# Rattus norvegicus Sec14l2, SEC14-like protein 2

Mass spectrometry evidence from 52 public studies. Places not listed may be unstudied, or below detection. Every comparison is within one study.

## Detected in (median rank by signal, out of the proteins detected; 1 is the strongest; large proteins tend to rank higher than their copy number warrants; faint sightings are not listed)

- liver [#540 of 3300 (13 studies, middle half 460 to 670)]
- frontal cortex [#840 of 5800 (2 studies, 830 to 850)]
- lateral septum [#770 of 3800 (1 study)]
- medial amygdala [#960 of 4500 (1 study)]
- neocortex [#820 of 3300 (1 study)]
- primary hepatocytes [#760 of 2200 (1 study)]
- hippocampus [#1000 of 4000 (9 studies, middle half 980 to 1200)]
- nucleus accumbens [#1500 of 5900 (2 studies, 1400 to 1700)]
- brain [#1100 of 2800 (7 studies, 740 to 1400)]
- cerebellar white matter [#1400 of 4900 (1 study)]
- spinal cord [#1500 of 5500 (4 studies, 930 to 2400)]
- cerebral cortex [#1500 of 3900 (1 study)]
- cerebellum molecular layer [#1900 of 5100 (1 study)]
- medial prefrontal cortex [#1900 of 4500 (1 study)]
- oligodendrocyte precursor cells [#1800 of 3400 (1 study)]
- trigeminal ganglion [#2200 of 4800 (1 study)]
- lung [#3200 of 5100 (3 studies, 1400 to 3300)]
- cultured neuronal cells [#3600 of 6300 (1 study)]
- neurointermediate lobe of pituitary [#4100 of 7400 (2 studies, 3500 to 4600)]
- right atrium [#4000 of 5700 (1 study)]
- INS-1E cells [#6400 of 10000 (1 study)]

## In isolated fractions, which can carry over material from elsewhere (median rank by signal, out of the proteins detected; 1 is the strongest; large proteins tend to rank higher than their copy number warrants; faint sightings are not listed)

- liver, microsomes [#800 of 5400 (1 study)]
- hippocampus, synaptoneurosomes [#830 of 3800 (1 study)]
- frontal cortex, synaptosomes [#1200 of 6700 (1 study)]

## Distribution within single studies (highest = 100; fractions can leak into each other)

- liver 100, brain 33, lung 13, testis 5, down to spleen 4

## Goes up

- angiotumoroid (tumor cells plus microvascular fragments) vs microvascular fragment spheroid [angiotumoroids of primary rat breast tumor cells co-cultured with adipose-derived microvascular fragments in low-attachment culture vs spheroids of rat adipose-derived microvascular fragments grown in low-attachment culture]: 2.4-fold (n=4)
- ATG5 knockout vs wild type [rat PC12 cells (total cell lysate)]: 1.7-fold (n=3)

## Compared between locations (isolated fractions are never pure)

- brain vs liver [Rattus norvegicus]: 2.2-fold lower (n=3)
- cytoplasm vs total lysate [Rattus norvegicus INS-1E cells]: 2.2-fold higher (n=3)
- kidney vs liver [Rattus norvegicus]: quantified only in liver (n=3)
- liver vs brain [Rattus norvegicus]: 2.9-fold higher (n=8, technical repeats)
- testis vs liver, both fresh frozen [Rattus norvegicus]: 13-fold lower (n=4)
- testis vs liver [Rattus norvegicus]: 3.8-fold lower (n=3)